## Saccharomyces cerevisiae JAC1 (J-type co-chaperone JAC1, mitochondrial)

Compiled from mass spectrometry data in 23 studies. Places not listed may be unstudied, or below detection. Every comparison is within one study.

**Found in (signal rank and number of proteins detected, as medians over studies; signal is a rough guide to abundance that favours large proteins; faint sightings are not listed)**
colonies	no. 1500 of 2500 (1 study)
cultured cells	no. 1900 of 3800 (19 studies, middle half 1500 to 2600)

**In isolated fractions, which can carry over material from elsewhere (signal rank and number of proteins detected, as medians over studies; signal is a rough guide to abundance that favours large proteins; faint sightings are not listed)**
cultured cells, mitochondria	no. 570 of 2800 (1 study)

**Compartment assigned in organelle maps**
mitochondrion	yeast cells

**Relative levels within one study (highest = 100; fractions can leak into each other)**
fractions of cultured cells: 3,000 g pellet 100, 1,000 g pellet 77, 6,000 g pellet 23

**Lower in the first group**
2 h recovery vs YPE growth, wild type, in Saccharomyces cerevisiae cells: 1.9× (n=3)
rrp6 deletion vs wild type, both naive, in Saccharomyces cerevisiae BY4741 rrp6 deletion cells vs Saccharomyces cerevisiae BY4741 wild-type cells: 1.9× (n=4)

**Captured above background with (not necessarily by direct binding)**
UV-crosslinked photoreactive cholesterol pull-down vs non-crosslinked control, in cytosol fraction of Saccharomyces cerevisiae enriched for sterol-binding proteins, captured with photoreactive clickable cholesterol: 2× (n=4)
DestniID-Odc1 proximity labeling vs empty-vector control, in streptavidin pull-downs of desthiobiotin-labeled proteins from Saccharomyces cerevisiae cells: quantified only in DestniID-Odc1 (n=3)